NPLOC4 – NPL4 homolog, ubiquitin recognition factor in Macaca fascicularis [A0A7N9CA96]

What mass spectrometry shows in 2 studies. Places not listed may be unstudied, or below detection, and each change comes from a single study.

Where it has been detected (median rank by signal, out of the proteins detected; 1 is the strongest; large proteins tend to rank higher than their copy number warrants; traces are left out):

• spinal cord [no. 1500 of 5200 (1 study)]
• cerebral cortex [no. 1600 of 5300 (1 study)]

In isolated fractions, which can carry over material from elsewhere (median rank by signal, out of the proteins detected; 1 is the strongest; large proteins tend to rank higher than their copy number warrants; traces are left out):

• cerebral cortex, synaptosomes [no. 2100 of 7900 (1 study)]